## rap1ab, Ras-related protein Rap-1b, Danio rerio

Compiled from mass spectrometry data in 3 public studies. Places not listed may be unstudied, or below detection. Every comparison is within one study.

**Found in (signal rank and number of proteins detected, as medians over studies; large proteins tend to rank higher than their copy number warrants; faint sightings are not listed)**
  liver	no. 1200 of 5200 (1 study)
  PAC2 cells	no. 3400 of 6400 (1 study)
  larval trunk	no. 4300 of 6800 (1 study)